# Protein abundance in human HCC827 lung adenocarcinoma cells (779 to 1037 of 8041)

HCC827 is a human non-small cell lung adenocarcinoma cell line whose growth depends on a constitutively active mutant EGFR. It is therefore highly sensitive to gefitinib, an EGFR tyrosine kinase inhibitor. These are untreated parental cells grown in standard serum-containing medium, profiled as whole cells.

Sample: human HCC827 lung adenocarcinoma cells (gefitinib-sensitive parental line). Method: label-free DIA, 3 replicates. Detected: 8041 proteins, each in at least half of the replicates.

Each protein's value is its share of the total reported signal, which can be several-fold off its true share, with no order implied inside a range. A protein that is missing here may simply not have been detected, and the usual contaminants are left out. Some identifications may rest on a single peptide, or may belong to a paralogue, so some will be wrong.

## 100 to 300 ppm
{"symbol": "ACLY", "accession": "P53396", "description": "ATP-citrate synthase"}
{"symbol": "ACO2", "accession": "Q99798", "description": "Aconitate hydratase, mitochondrial"}
{"symbol": "ACP1", "accession": "P24666", "description": "Low molecular weight phosphotyrosine protein phosphatase"}
{"symbol": "ACTL6A", "accession": "O96019", "description": "Actin-like protein 6A"}
{"symbol": "ADK", "accession": "P55263", "description": "Adenosine kinase"}
{"symbol": "ADSS2", "accession": "P30520", "description": "Adenylosuccinate synthetase isozyme 2"}
{"symbol": "AHCYL1", "accession": "O43865", "description": "S-adenosylhomocysteine hydrolase-like protein 1"}
{"symbol": "AHSA1", "accession": "O95433", "description": "Activator of 90 kDa heat shock protein ATPase homolog 1"}
{"symbol": "AIFM1", "accession": "O95831", "description": "Apoptosis-inducing factor 1, mitochondrial"}
{"symbol": "AIMP1", "accession": "Q12904", "description": "Aminoacyl tRNA synthase complex-interacting multifunctional protein 1"}
{"symbol": "AK2", "accession": "P54819", "description": "Adenylate kinase 2, mitochondrial"}
{"symbol": "ALDH18A1", "accession": "P54886", "description": "Delta-1-pyrroline-5-carboxylate synthase"}
{"symbol": "ALDH7A1", "accession": "P49419", "description": "Alpha-aminoadipic semialdehyde dehydrogenase"}
{"symbol": "ALG5", "accession": "Q9Y673", "description": "Dolichyl-phosphate beta-glucosyltransferase"}
{"symbol": "ANKRD50", "accession": "Q9ULJ7", "description": "Ankyrin repeat domain-containing protein 50"}
{"symbol": "AP1G2", "accession": "O75843", "description": "AP-1 complex subunit gamma-like 2"}
{"symbol": "APRT", "accession": "P07741", "description": "Adenine phosphoribosyltransferase"}
{"symbol": "AQR", "accession": "O60306", "description": "RNA helicase aquarius"}
{"symbol": "ARL6IP1", "accession": "Q15041", "description": "ADP-ribosylation factor-like protein 6-interacting protein 1"}
{"symbol": "ARMC1", "accession": "Q9NVT9", "description": "Armadillo repeat-containing protein 1"}
{"symbol": "ASAP1", "accession": "Q9ULH1", "description": "Arf-GAP with SH3 domain, ANK repeat and PH domain-containing protein 1"}
{"symbol": "ASNS", "accession": "P08243", "description": "Asparagine synthetase [glutamine-hydrolyzing]"}
{"symbol": "ASS1", "accession": "P00966", "description": "Argininosuccinate synthase"}
{"symbol": "ATAD3B", "accession": "Q5T9A4", "description": "ATPase family AAA domain-containing protein 3B"}
{"symbol": "ATP1A1", "accession": "P05023", "description": "Sodium/potassium-transporting ATPase subunit alpha-1"}
{"symbol": "ATP1B1", "accession": "P05026", "description": "Sodium/potassium-transporting ATPase subunit beta-1"}
{"symbol": "ATP5MF", "accession": "P56134", "description": "ATP synthase F(0) complex subunit f, mitochondrial"}
{"symbol": "ATP5PD", "accession": "O75947", "description": "ATP synthase peripheral stalk subunit d, mitochondrial"}
{"symbol": "ATP9A", "accession": "O75110", "description": "Probable phospholipid-transporting ATPase IIA"}
{"symbol": "BCLAF1", "accession": "Q9NYF8", "description": "Bcl-2-associated transcription factor 1"}
{"symbol": "C1D", "accession": "Q13901", "description": "Nuclear nucleic acid-binding protein C1D"}
{"symbol": "CALU", "accession": "O43852", "description": "Calumenin"}
{"symbol": "CAPN2", "accession": "P17655", "description": "Calpain-2 catalytic subunit"}
{"symbol": "CCND1", "accession": "P24385", "description": "G1/S-specific cyclin-D1"}
{"symbol": "CDC40", "accession": "O60508", "description": "Pre-mRNA-processing factor 17"}
{"symbol": "CDC42", "accession": "P60953", "description": "Cell division control protein 42 homolog"}
{"symbol": "CDS1", "accession": "Q92903", "description": "Phosphatidate cytidylyltransferase 1"}
{"symbol": "CELF1", "accession": "Q92879", "description": "CUGBP Elav-like family member 1"}
{"symbol": "CGGBP1", "accession": "Q9UFW8", "description": "CGG triplet repeat-binding protein 1"}
{"symbol": "CGN", "accession": "Q9P2M7", "description": "Cingulin"}
{"symbol": "CKAP4", "accession": "Q07065", "description": "Cytoskeleton-associated protein 4"}
{"symbol": "CLP1", "accession": "Q92989", "description": "Polyribonucleotide 5'-hydroxyl-kinase Clp1"}
{"symbol": "CMPK1", "accession": "P30085", "description": "UMP-CMP kinase"}
{"symbol": "CNDP2", "accession": "Q96KP4", "description": "Cytosolic non-specific dipeptidase"}
{"symbol": "COA7", "accession": "Q96BR5", "description": "Cytochrome c oxidase assembly factor 7"}
{"symbol": "COPE", "accession": "O14579", "description": "Coatomer subunit epsilon"}
{"symbol": "COX4I1", "accession": "P13073", "description": "Cytochrome c oxidase subunit 4 isoform 1, mitochondrial"}
{"symbol": "COX7A2", "accession": "P14406", "description": "Cytochrome c oxidase subunit 7A2, mitochondrial"}
{"symbol": "CRABP2", "accession": "P29373", "description": "Cellular retinoic acid-binding protein 2"}
{"symbol": "CRAT", "accession": "P43155", "description": "Carnitine O-acetyltransferase"}
{"symbol": "CRYBG1", "accession": "Q9Y4K1", "description": "Beta/gamma crystallin domain-containing protein 1"}
{"symbol": "CSE1L", "accession": "P55060", "description": "Exportin-2"}
{"symbol": "CSNK2A2", "accession": "P19784", "description": "Casein kinase II subunit alpha'"}
{"symbol": "CTNND1", "accession": "O60716", "description": "Catenin delta-1"}
{"symbol": "CTPS1", "accession": "P17812", "description": "CTP synthase 1"}
{"symbol": "CYFIP1", "accession": "Q7L576", "description": "Cytoplasmic FMR1-interacting protein 1"}
{"symbol": "DDRGK1", "accession": "Q96HY6", "description": "DDRGK domain-containing protein 1"}
{"symbol": "DDT", "accession": "P30046", "description": "D-dopachrome decarboxylase"}
{"symbol": "DDX46", "accession": "Q7L014", "description": "Probable ATP-dependent RNA helicase DDX46"}
{"symbol": "DDX6", "accession": "P26196", "description": "Probable ATP-dependent RNA helicase DDX6"}
{"symbol": "DHX9", "accession": "Q08211", "description": "ATP-dependent RNA helicase A"}
{"symbol": "DKC1", "accession": "O60832", "description": "H/ACA ribonucleoprotein complex subunit DKC1"}
{"symbol": "DLGAP5", "accession": "Q15398", "description": "Disks large-associated protein 5"}
{"symbol": "DNAAF5", "accession": "Q86Y56", "description": "Dynein axonemal assembly factor 5"}
{"symbol": "DPY19L1", "accession": "Q2PZI1", "description": "Protein C-mannosyl-transferase DPY19L1"}
{"symbol": "DST", "accession": "Q03001", "description": "Dystonin"}
{"symbol": "DYNLL1", "accession": "P63167", "description": "Dynein light chain 1, cytoplasmic"}
{"symbol": "EHD1", "accession": "Q9H4M9", "description": "EH domain-containing protein 1"}
{"symbol": "EHD2", "accession": "Q9NZN4", "description": "EH domain-containing protein 2"}
{"symbol": "EIF2S1", "accession": "P05198", "description": "Eukaryotic translation initiation factor 2 subunit 1"}
{"symbol": "EIF3B", "accession": "P55884", "description": "Eukaryotic translation initiation factor 3 subunit B"}
{"symbol": "EIF3G", "accession": "O75821", "description": "Eukaryotic translation initiation factor 3 subunit G"}
{"symbol": "EIF4G1", "accession": "Q04637", "description": "Eukaryotic translation initiation factor 4 gamma 1"}
{"symbol": "EMC1", "accession": "Q8N766", "description": "ER membrane protein complex subunit 1"}
{"symbol": "ENO2", "accession": "P09104", "description": "Gamma-enolase"}
{"symbol": "EPCAM", "accession": "P16422", "description": "Epithelial cell adhesion molecule"}
{"symbol": "EPN2", "accession": "O95208", "description": "Epsin-2"}
{"symbol": "EPS8L2", "accession": "Q9H6S3", "description": "Epidermal growth factor receptor kinase substrate 8-like protein 2"}
{"symbol": "ERCC2", "accession": "P18074", "description": "General transcription and DNA repair factor IIH helicase subunit XPD"}
{"symbol": "ERGIC2", "accession": "Q96RQ1", "description": "Endoplasmic reticulum-Golgi intermediate compartment protein 2"}
{"symbol": "ERMP1", "accession": "Q7Z2K6", "description": "Endoplasmic reticulum metallopeptidase 1"}
{"symbol": "EXOSC6", "accession": "Q5RKV6", "description": "Exosome complex component MTR3"}
{"symbol": "FAM114A2", "accession": "Q9NRY5", "description": "Protein FAM114A2"}
{"symbol": "FAM120A", "accession": "Q9NZB2", "description": "Constitutive coactivator of PPAR-gamma-like protein 1"}
{"symbol": "FAT1", "accession": "Q14517", "description": "Protocadherin Fat 1"}
{"symbol": "FKBP3", "accession": "Q00688", "description": "Peptidyl-prolyl cis-trans isomerase FKBP3"}
{"symbol": "FRG1", "accession": "Q14331", "description": "Protein FRG1"}
{"symbol": "GALNT2", "accession": "Q10471", "description": "Polypeptide N-acetylgalactosaminyltransferase 2"}
{"symbol": "GCFC2", "accession": "P16383", "description": "Intron Large complex component GCFC2"}
{"symbol": "GDI2", "accession": "P50395", "description": "Rab GDP dissociation inhibitor beta"}
{"symbol": "GFPT1", "accession": "Q06210", "description": "Glutamine--fructose-6-phosphate aminotransferase [isomerizing] 1"}
{"symbol": "GLB1", "accession": "P16278", "description": "Beta-galactosidase"}
{"symbol": "GNB1", "accession": "P62873", "description": "Guanine nucleotide-binding protein G(I)/G(S)/G(T) subunit beta-1"}
{"symbol": "GNPNAT1", "accession": "Q96EK6", "description": "Glucosamine 6-phosphate N-acetyltransferase"}
{"symbol": "GPD2", "accession": "P43304", "description": "Glycerol-3-phosphate dehydrogenase, mitochondrial"}
{"symbol": "GSR", "accession": "P00390", "description": "Glutathione reductase, mitochondrial"}
{"symbol": "GSS", "accession": "P48637", "description": "Glutathione synthetase"}
{"symbol": "GTF2F2", "accession": "P13984", "description": "General transcription factor IIF subunit 2"}
{"symbol": "H1-0", "accession": "P07305", "description": "Histone H1.0"}
{"symbol": "HAS1", "accession": "Q92839", "description": "Hyaluronan synthase 1"}
{"symbol": "HDLBP", "accession": "Q00341", "description": "Vigilin"}
{"symbol": "HIP1R", "accession": "O75146", "description": "Huntingtin-interacting protein 1-related protein"}
{"symbol": "HNRNPLL", "accession": "Q8WVV9", "description": "Heterogeneous nuclear ribonucleoprotein L-like"}
{"symbol": "HP1BP3", "accession": "Q5SSJ5", "description": "Heterochromatin protein 1-binding protein 3"}
{"symbol": "IDH1", "accession": "O75874", "description": "Isocitrate dehydrogenase [NADP] cytoplasmic"}
{"symbol": "IDH3B", "accession": "O43837", "description": "Isocitrate dehydrogenase [NAD] subunit beta, mitochondrial"}
{"symbol": "IFT27", "accession": "Q9BW83", "description": "Intraflagellar transport protein 27 homolog"}
{"symbol": "IGF2BP3", "accession": "O00425", "description": "Insulin-like growth factor 2 mRNA-binding protein 3"}
{"symbol": "IGF2R", "accession": "P11717", "description": "Cation-independent mannose-6-phosphate receptor"}
{"symbol": "INO80B", "accession": "Q9C086", "description": "INO80 complex subunit B"}
{"symbol": "INPP4B", "accession": "O15327", "description": "Inositol polyphosphate 4-phosphatase type II"}
{"symbol": "INTS7", "accession": "Q9NVH2", "description": "Integrator complex subunit 7"}
{"symbol": "IPO4", "accession": "Q8TEX9", "description": "Importin-4"}
{"symbol": "IQGAP1", "accession": "P46940", "description": "Ras GTPase-activating-like protein IQGAP1"}
{"symbol": "IRAK4", "accession": "Q9NWZ3", "description": "Interleukin-1 receptor-associated kinase 4"}
{"symbol": "JCAD", "accession": "Q9P266", "description": "Junctional cadherin 5-associated protein"}
{"symbol": "KARS1", "accession": "Q15046", "description": "Lysine--tRNA ligase"}
{"symbol": "KHSRP", "accession": "Q92945", "description": "Far upstream element-binding protein 2"}
{"symbol": "KYNU", "accession": "Q16719", "description": "Kynureninase"}
{"symbol": "LAMC2", "accession": "Q13753", "description": "Laminin subunit gamma-2"}
{"symbol": "LAP3", "accession": "P28838", "description": "Cytosol aminopeptidase"}
{"symbol": "LGALS1", "accession": "P09382", "description": "Galectin-1"}
{"symbol": "LIG3", "accession": "P49916", "description": "DNA ligase 3"}
{"symbol": "LMNB2", "accession": "Q03252", "description": "Lamin-B2"}
{"symbol": "LRATD2", "accession": "Q96KN1", "description": "Protein LRATD2"}
{"symbol": "LTA4H", "accession": "P09960", "description": "Leukotriene A-4 hydrolase"}
{"symbol": "MACROH2A1", "accession": "O75367", "description": "Core histone macro-H2A.1"}
{"symbol": "MAGOH/MAGOHB", "accession": "P61326", "description": "Protein mago nashi homolog"}
{"symbol": "MCM2", "accession": "P49736", "description": "DNA replication licensing factor MCM2"}
{"symbol": "MCM4", "accession": "P33991", "description": "DNA replication licensing factor MCM4"}
{"symbol": "MED14", "accession": "O60244", "description": "Mediator of RNA polymerase II transcription subunit 14"}
{"symbol": "MET", "accession": "P08581", "description": "Hepatocyte growth factor receptor"}
{"symbol": "MGLL", "accession": "Q99685", "description": "Monoglyceride lipase"}
{"symbol": "MMAB", "accession": "Q96EY8", "description": "Corrinoid adenosyltransferase MMAB"}
{"symbol": "MRM1", "accession": "Q6IN84", "description": "rRNA methyltransferase 1, mitochondrial"}
{"symbol": "MRPL37", "accession": "Q9BZE1", "description": "Large ribosomal subunit protein mL37"}
{"symbol": "MT-CO2", "accession": "P00403", "description": "Cytochrome c oxidase subunit 2"}
{"symbol": "MTAP", "accession": "Q13126", "description": "S-methyl-5'-thioadenosine phosphorylase"}
{"symbol": "MTHFD1L", "accession": "Q6UB35", "description": "Monofunctional C1-tetrahydrofolate synthase, mitochondrial"}
{"symbol": "MTHFD2", "accession": "P13995", "description": "Bifunctional methylenetetrahydrofolate dehydrogenase/cyclohydrolase, mitochondrial"}
{"symbol": "MYOF", "accession": "Q9NZM1", "description": "Myoferlin"}
{"symbol": "NCBP2", "accession": "P52298", "description": "Nuclear cap-binding protein subunit 2"}
{"symbol": "NCOR1", "accession": "O75376", "description": "Nuclear receptor corepressor 1"}
{"symbol": "NDUFA10", "accession": "O95299", "description": "NADH dehydrogenase [ubiquinone] 1 alpha subcomplex subunit 10, mitochondrial"}
{"symbol": "NEMP1", "accession": "O14524", "description": "Nuclear envelope integral membrane protein 1"}
{"symbol": "NUDT21", "accession": "O43809", "description": "Cleavage and polyadenylation specificity factor subunit 5"}
{"symbol": "NUP98", "accession": "P52948", "description": "Nuclear pore complex protein Nup98-Nup96"}
{"symbol": "OS9", "accession": "Q13438", "description": "Protein OS-9"}
{"symbol": "OTUB1", "accession": "Q96FW1", "description": "Ubiquitin thioesterase OTUB1"}
{"symbol": "PARP4", "accession": "Q9UKK3", "description": "Protein mono-ADP-ribosyltransferase PARP4"}
{"symbol": "PCIF1", "accession": "Q9H4Z3", "description": "mRNA (2'-O-methyladenosine-N(6)-)-methyltransferase"}
{"symbol": "PDCD2", "accession": "Q16342", "description": "Programmed cell death protein 2"}
{"symbol": "PDLIM5", "accession": "Q96HC4", "description": "PDZ and LIM domain protein 5"}
{"symbol": "PES1", "accession": "O00541", "description": "Pescadillo homolog"}
{"symbol": "PFAS", "accession": "O15067", "description": "Phosphoribosylformylglycinamidine synthase"}
{"symbol": "PGRMC1", "accession": "O00264", "description": "Membrane-associated progesterone receptor component 1"}
{"symbol": "PIP4K2A", "accession": "P48426", "description": "Phosphatidylinositol 5-phosphate 4-kinase type-2 alpha"}
{"symbol": "PLAA", "accession": "Q9Y263", "description": "Phospholipase A-2-activating protein"}
{"symbol": "PLCB3", "accession": "Q01970", "description": "1-phosphatidylinositol 4,5-bisphosphate phosphodiesterase beta-3"}
{"symbol": "PLK1", "accession": "P53350", "description": "Serine/threonine-protein kinase PLK1"}
{"symbol": "POLR2B", "accession": "P30876", "description": "DNA-directed RNA polymerase II subunit RPB2"}
{"symbol": "PRDX2", "accession": "P32119", "description": "Peroxiredoxin-2"}
{"symbol": "PRKAB1", "accession": "Q9Y478", "description": "5'-AMP-activated protein kinase subunit beta-1"}
{"symbol": "PRSS21", "accession": "Q9Y6M0", "description": "Testisin"}
{"symbol": "PSMA3", "accession": "P25788", "description": "Proteasome subunit alpha type-3"}
{"symbol": "PSMB3", "accession": "P49720", "description": "Proteasome subunit beta type-3"}
{"symbol": "PSMC6", "accession": "P62333", "description": "26S proteasome regulatory subunit 10B"}
{"symbol": "PSME3", "accession": "P61289", "description": "Proteasome activator complex subunit 3"}
{"symbol": "PSMF1", "accession": "Q92530", "description": "Proteasome inhibitor PI31 subunit"}
{"symbol": "PTGES2", "accession": "Q9H7Z7", "description": "Prostaglandin E synthase 2"}
{"symbol": "RAB11B", "accession": "Q15907", "description": "Ras-related protein Rab-11B"}
{"symbol": "RAB18", "accession": "Q9NP72", "description": "Ras-related protein Rab-18"}
{"symbol": "RAB1B", "accession": "Q9H0U4", "description": "Ras-related protein Rab-1B"}
{"symbol": "RAB27A", "accession": "P51159", "description": "Ras-related protein Rab-27A"}
{"symbol": "RAB6A", "accession": "P20340", "description": "Ras-related protein Rab-6A"}
{"symbol": "RANBP9", "accession": "Q96S59", "description": "Ran-binding protein 9"}
{"symbol": "RBBP4", "accession": "Q09028", "description": "Histone-binding protein RBBP4"}
{"symbol": "RBBP7", "accession": "Q16576", "description": "Histone-binding protein RBBP7"}
{"symbol": "RBM3", "accession": "P98179", "description": "RNA-binding protein 3"}
{"symbol": "RCN1", "accession": "Q15293", "description": "Reticulocalbin-1"}
{"symbol": "RFFL", "accession": "Q8WZ73", "description": "E3 ubiquitin-protein ligase rififylin"}
{"symbol": "RIC8A", "accession": "Q9NPQ8", "description": "Chaperone Ric-8A"}
{"symbol": "RNF2", "accession": "Q99496", "description": "E3 ubiquitin-protein ligase RING2"}
{"symbol": "RNF220", "accession": "Q5VTB9", "description": "E3 ubiquitin-protein ligase RNF220"}
{"symbol": "RPL36A", "accession": "P83881", "description": "Large ribosomal subunit protein eL42"}
{"symbol": "RPL37A", "accession": "P61513", "description": "Large ribosomal subunit protein eL43"}
{"symbol": "RRS1", "accession": "Q15050", "description": "Ribosome biogenesis regulatory protein homolog"}
{"symbol": "RTN4", "accession": "Q9NQC3", "description": "Reticulon-4"}
{"symbol": "RTRAF", "accession": "Q9Y224", "description": "RNA transcription, translation and transport factor protein"}
{"symbol": "RUVBL2", "accession": "Q9Y230", "description": "RuvB-like 2"}
{"symbol": "SARS1", "accession": "P49591", "description": "Serine--tRNA ligase, cytoplasmic"}
{"symbol": "SCD", "accession": "O00767", "description": "Stearoyl-CoA desaturase"}
{"symbol": "SCYL2", "accession": "Q6P3W7", "description": "SCY1-like protein 2"}
{"symbol": "SEH1L", "accession": "Q96EE3", "description": "Nucleoporin SEH1"}
{"symbol": "SEPTIN2", "accession": "Q15019", "description": "Septin-2"}
{"symbol": "SERPINB1", "accession": "P30740", "description": "Leukocyte elastase inhibitor"}
{"symbol": "SF3A3", "accession": "Q12874", "description": "Splicing factor 3A subunit 3"}
{"symbol": "SFXN1", "accession": "Q9H9B4", "description": "Sideroflexin-1"}
{"symbol": "SH3BGRL3", "accession": "Q9H299", "description": "SH3 domain-binding glutamic acid-rich-like protein 3"}
{"symbol": "SLC25A17", "accession": "O43808", "description": "Peroxisomal membrane protein PMP34"}
{"symbol": "SLK", "accession": "Q9H2G2", "description": "STE20-like serine/threonine-protein kinase"}
{"symbol": "SLMAP", "accession": "Q14BN4", "description": "Sarcolemmal membrane-associated protein"}
{"symbol": "SMARCC1", "accession": "Q92922", "description": "SWI/SNF complex subunit SMARCC1"}
{"symbol": "SMC1A", "accession": "Q14683", "description": "Structural maintenance of chromosomes protein 1A"}
{"symbol": "SMC4", "accession": "Q9NTJ3", "description": "Structural maintenance of chromosomes protein 4"}
{"symbol": "SNRPB", "accession": "P14678", "description": "Small nuclear ribonucleoprotein-associated proteins B and B'"}
{"symbol": "SNRPD1", "accession": "P62314", "description": "Small nuclear ribonucleoprotein Sm D1"}
{"symbol": "SPCS3", "accession": "P61009", "description": "Signal peptidase complex subunit 3"}
{"symbol": "SPTBN1", "accession": "Q01082", "description": "Spectrin beta chain, non-erythrocytic 1"}
{"symbol": "SRP9", "accession": "P49458", "description": "Signal recognition particle 9 kDa protein"}
{"symbol": "SRSF2", "accession": "Q01130", "description": "Serine/arginine-rich splicing factor 2"}
{"symbol": "SRSF6", "accession": "Q13247", "description": "Serine/arginine-rich splicing factor 6"}
{"symbol": "SRSF7", "accession": "Q16629", "description": "Serine/arginine-rich splicing factor 7"}
{"symbol": "SSR1", "accession": "P43307", "description": "Translocon-associated protein subunit alpha"}
{"symbol": "STARD10", "accession": "Q9Y365", "description": "START domain-containing protein 10"}
{"symbol": "STEAP3", "accession": "Q658P3", "description": "Metalloreductase STEAP3"}
{"symbol": "STOML2", "accession": "Q9UJZ1", "description": "Stomatin-like protein 2, mitochondrial"}
{"symbol": "STRAP", "accession": "Q9Y3F4", "description": "Serine-threonine kinase receptor-associated protein"}
{"symbol": "SULT1A3/SULT1A4", "accession": "P0DMM9", "description": "Sulfotransferase 1A3"}
{"symbol": "SUN2", "accession": "Q9UH99", "description": "SUN domain-containing protein 2"}
{"symbol": "TARS1", "accession": "P26639", "description": "Threonine--tRNA ligase 1, cytoplasmic"}
{"symbol": "TBC1D5", "accession": "Q92609", "description": "TBC1 domain family member 5"}
{"symbol": "TECR", "accession": "Q9NZ01", "description": "Very-long-chain enoyl-CoA reductase"}
{"symbol": "TIMM13", "accession": "Q9Y5L4", "description": "Mitochondrial import inner membrane translocase subunit Tim13"}
{"symbol": "TJP2", "accession": "Q9UDY2", "description": "Tight junction protein 2"}
{"symbol": "TLK2", "accession": "Q86UE8", "description": "Serine/threonine-protein kinase tousled-like 2"}
{"symbol": "TMED10", "accession": "P49755", "description": "Transmembrane emp24 domain-containing protein 10"}
{"symbol": "TMED2", "accession": "Q15363", "description": "Transmembrane emp24 domain-containing protein 2"}
{"symbol": "TMED5", "accession": "Q9Y3A6", "description": "Transmembrane emp24 domain-containing protein 5"}
{"symbol": "TMEM205", "accession": "Q6UW68", "description": "Transmembrane protein 205"}
{"symbol": "TMEM237", "accession": "Q96Q45", "description": "Transmembrane protein 237"}
{"symbol": "TMX1", "accession": "Q9H3N1", "description": "Thioredoxin-related transmembrane protein 1"}
{"symbol": "TMX3", "accession": "Q96JJ7", "description": "Protein disulfide-isomerase TMX3"}
{"symbol": "TNFAIP2", "accession": "Q03169", "description": "Tumor necrosis factor alpha-induced protein 2"}
{"symbol": "TNPO1", "accession": "Q92973", "description": "Transportin-1"}
{"symbol": "TOP1", "accession": "P11387", "description": "DNA topoisomerase 1"}
{"symbol": "TOR1A", "accession": "O14656", "description": "Torsin-1A"}
{"symbol": "TPD52L2", "accession": "O43399", "description": "Tumor protein D54"}
{"symbol": "TXNDC17", "accession": "Q9BRA2", "description": "Thioredoxin domain-containing protein 17"}
{"symbol": "TXNDC5", "accession": "Q8NBS9", "description": "Thioredoxin domain-containing protein 5"}
{"symbol": "U2AF1", "accession": "Q01081", "description": "Splicing factor U2AF 35 kDa subunit"}
{"symbol": "U2AF2", "accession": "P26368", "description": "Splicing factor U2AF 65 kDa subunit"}
{"symbol": "UBE2Z", "accession": "Q9H832", "description": "Ubiquitin-conjugating enzyme E2 Z"}
{"symbol": "UBL7", "accession": "Q96S82", "description": "Ubiquitin-like protein 7"}
{"symbol": "UBR4", "accession": "Q5T4S7", "description": "E3 ubiquitin-protein ligase UBR4"}
{"symbol": "UBR7", "accession": "Q8N806", "description": "Putative E3 ubiquitin-protein ligase UBR7"}
{"symbol": "UGDH", "accession": "O60701", "description": "UDP-glucose 6-dehydrogenase"}
{"symbol": "UGGT1", "accession": "Q9NYU2", "description": "UDP-glucose:glycoprotein glucosyltransferase 1"}
{"symbol": "UPF1", "accession": "Q92900", "description": "Regulator of nonsense transcripts 1"}
{"symbol": "UPP1", "accession": "Q16831", "description": "Uridine phosphorylase 1"}
{"symbol": "VPS13C", "accession": "Q709C8", "description": "Intermembrane lipid transfer protein VPS13C"}
{"symbol": "WDHD1", "accession": "O75717", "description": "WD repeat and HMG-box DNA-binding protein 1"}
{"symbol": "WDR5", "accession": "P61964", "description": "WD repeat-containing protein 5"}
{"symbol": "WDR6", "accession": "Q9NNW5", "description": "tRNA (34-2'-O)-methyltransferase regulator WDR6"}
{"symbol": "WDR77", "accession": "Q9BQA1", "description": "Methylosome protein WDR77"}
{"symbol": "WNK1", "accession": "Q9H4A3", "description": "Serine/threonine-protein kinase WNK1"}
{"symbol": "YME1L1", "accession": "Q96TA2", "description": "ATP-dependent zinc metalloprotease YME1L1"}
{"symbol": "ZFR", "accession": "Q96KR1", "description": "Zinc finger RNA-binding protein"}
{"symbol": "ZNF185", "accession": "O15231", "description": "Zinc finger protein 185"}